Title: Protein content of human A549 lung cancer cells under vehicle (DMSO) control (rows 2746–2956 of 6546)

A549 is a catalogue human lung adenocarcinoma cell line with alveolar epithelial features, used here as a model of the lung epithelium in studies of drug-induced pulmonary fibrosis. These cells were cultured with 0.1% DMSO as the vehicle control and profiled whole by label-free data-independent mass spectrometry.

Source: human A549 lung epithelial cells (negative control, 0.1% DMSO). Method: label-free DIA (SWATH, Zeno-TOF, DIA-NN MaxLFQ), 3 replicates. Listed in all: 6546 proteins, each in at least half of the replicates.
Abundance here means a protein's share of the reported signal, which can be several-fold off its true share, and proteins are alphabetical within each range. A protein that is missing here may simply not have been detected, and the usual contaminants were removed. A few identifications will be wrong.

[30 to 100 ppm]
gene_name	accession
A1CF	Q9NQ94
AAGAB	Q6PD74
AAK1	Q2M2I8
ABTB3	A6QL63
ACSL1	P33121
ACYP1	P07311
ADI1	Q9BV57
ADPRS	Q9NX46
AGFG2	O95081
AGPAT5	Q9NUQ2
AHCTF1	Q8WYP5
AHCYL1	O43865
AKAP13	Q12802
ALDH6A1	Q02252
ALG5	Q9Y673
AMIGO2	Q86SJ2
APOL2	Q9BQE5
APPL1	Q9UKG1
ARAF	P10398
ARFGEF3	Q5TH69
ARHGAP35	Q9NRY4
ARMC10	Q8N2F6
ARMCX3	Q9UH62
ASB9	Q96DX5
BNIP1	Q12981
BPHL	Q86WA6
BTAF1	O14981
CDC16	Q13042
CDC27	P30260
CDK12	Q9NYV4
CEACAM1	P13688
CEACAM6	P40199
CENPV	Q7Z7K6
CEP131	Q9UPN4
CHAC2	Q8WUX2
CHD8	Q9HCK8
CHID1	Q9BWS9
CLASP1	Q7Z460
CLNS1A	P54105
CMSS1	Q9BQ75
CNOT7	Q9UIV1
CNTNAP3	Q9BZ76
COG7	P83436
COMMD3	Q9UBI1
CORO7	P57737
COX15	Q7KZN9
CPEB4	Q17RY0
CSRP2	Q16527
CTBP1	Q13363
CUL4A	Q13619
CYP1B1	Q16678
DBT	P11182
DCAF13	Q9NV06
DCTPP1	Q9H773
DIS3	Q9Y2L1
DOCK11	Q5JSL3
DPP9	Q86TI2
DYNLT3	P51808
EHBP1	Q8NDI1
EIF2B2	P49770
EML2	O95834
ENO3	P13929
ERCC6L	Q2NKX8
ERG28	Q9UKR5
ESF1	Q9H501
EXOC2	Q96KP1
EXOC4	Q96A65
FADD	Q13158
FAM114A1	Q8IWE2
FAM241B	Q96D05
FAM3C	Q92520
FAR1	Q8WVX9
FBXO2	Q9UK22
FECH	P22830
FHL1	Q13642
FKBP8	Q14318
FLVCR1	Q9Y5Y0
FXR2	P51116
GAPVD1	Q14C86
GATB	O75879
GDAP1	Q8TB36
GET4	Q7L5D6
GINS4	Q9BRT9
GPCPD1	Q9NPB8
GRB14	Q14449
GSDMD	P57764
GSK3A	P49840
GTF2E2	P29084
HDAC6	Q9UBN7
IFT25	Q9Y547
ITGB4	P16144
ITSN2	Q9NZM3
KDM1A	O60341
KIFC1	Q9BW19
L2HGDH	Q9H9P8
LGMN	Q99538
LIG3	P49916
LRRC20	Q8TCA0
LYPLA2	O95372
MAIP1	Q8WWC4
MAK16	Q9BXY0
MANF	P55145
ME3	Q16798
METTL1	Q9UBP6
MFN2	O95140
MMGT1	Q8N4V1
MOSPD2	Q8NHP6
MPHOSPH10	O00566
MRPL16	Q9NX20
MRPL20	Q9BYC9
MRPL47	Q9HD33
MRPS11	P82912
MSMO1	Q15800
MTHFS	P49914
MTIF2	P46199
MYO9B	Q13459
NAA20	P61599
NCAPH	Q15003
NDRG1	Q92597
NDUFB6	O95139
NDUFB8	O95169
NEU1	Q99519
NOL11	Q9H8H0
NOP9	Q86U38
NPC1	O15118
NRBP1	Q9UHY1
NRP1	O14786
NT5DC2	Q9H857
NUP85	Q9BW27
OSBPL11	Q9BXB4
PAF1	Q8N7H5
PARD6B	Q9BYG5
PARP9	Q8IXQ6
PATL1	Q86TB9
PCYT1A	P49585
PEX14	O75381
PIGO	Q8TEQ8
PLEKHA6	Q9Y2H5
PLSCR1	O15162
PLXNA2	O75051
POF1B	Q8WVV4
POLDIP3	Q9BY77
PPP4R1	Q8TF05
PPP4R2	Q9NY27
PPT1	P50897
PRKCI	P41743
PRP4K	Q13523
PSEN1	P49768
PTP4A1	Q93096
PUS7	Q96PZ0
PYCR1	P32322
QSOX2	Q6ZRP7
RAB4A	P20338
RAB4B	P61018
RAB5B	P61020
RABGAP1	Q9Y3P9
RACGAP1	Q9H0H5
RAD21	O60216
RBPMS	Q93062
RELB	Q01201
RIDA	P52758
RILPL1	Q5EBL4
RNF14	Q9UBS8
RSAD1	Q9HA92
SCAMP1	O15126
SCAMP2	O15127
SEC24B	O95487
SH3GL1	Q99961
SHC1	P29353
SIRPA	P78324
SKIC2	Q15477
SLC1A4	P43007
SLC25A20	O43772
SLC30A7	Q8NEW0
SLC33A1	O00400
SNAP23	O00161
SPNS1	Q9H2V7
SPTLC1	O15269
STAMBPL1	Q96FJ0
STEAP3	Q658P3
TBC1D23	Q9NUY8
TBC1D5	Q92609
TEAD1	P28347
THOC1	Q96FV9
THUMPD1	Q9NXG2
TIMMDC1	Q9NPL8
TMEM65	Q6PI78
TMEM9	Q9P0T7
TMTC3	Q6ZXV5
TPRKB	Q9Y3C4
TRADD	Q15628
TRIP12	Q14669
TRIP6	Q15654
TSNAX	Q99598
TSPAN13	O95857
TSR1	Q2NL82
TSR3	Q9UJK0
TTC27	Q6P3X3
UBAC2	Q8NBM4
UBE2A	P49459
UBE2O	Q9C0C9
UBE2Q1	Q7Z7E8
UGT1A9	O60656
URB2	Q14146
USP9Y	O00507
UTP6	Q9NYH9
WDR55	Q9H6Y2
YY1	P25490
ZC3H14	Q6PJT7
ZC3HAV1L	Q96H79
ZNF281	Q9Y2X9